Title: SCO1204, Aldehyde dehydrogenase, Streptomyces coelicolor

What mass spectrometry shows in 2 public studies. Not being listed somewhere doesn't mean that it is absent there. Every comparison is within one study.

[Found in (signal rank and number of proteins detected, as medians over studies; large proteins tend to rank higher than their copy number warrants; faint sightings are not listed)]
  cultured cells: #840 of 1900 (2 studies, 830 to 840)

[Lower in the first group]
  strain 2H1A vs wild type, in Streptomyces coelicolor colonies grown on SFM agar: 1.8x (n=3)
  strain 2H1I vs wild type, in Streptomyces coelicolor colonies grown on SFM agar: 6x (n=3)
  strain 8H1B vs wild type, in Streptomyces coelicolor colonies grown on SFM agar: 2.2x (n=3)
  strain 9H1A vs wild type, in Streptomyces coelicolor colonies grown on SFM agar: 3.1x (n=3)
  strain 9H1B vs wild type, in Streptomyces coelicolor colonies grown on SFM agar: 1.9x (n=3)